Gallus gallus V-type proton ATPase subunit a (ATP6V0A2)

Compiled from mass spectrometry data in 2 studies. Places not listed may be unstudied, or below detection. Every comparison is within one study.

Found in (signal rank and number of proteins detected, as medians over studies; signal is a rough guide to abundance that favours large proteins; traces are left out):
• midbrain; no. 3300 of 5800 (1 study)

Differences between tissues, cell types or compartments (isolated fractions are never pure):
• Gallus gallus embryo cells | migrasomes (collagen) vs cell body | 3x higher (n=3)
• Gallus gallus embryo cells | migrasomes (trypsin) vs cell body | 2.6x higher (n=2)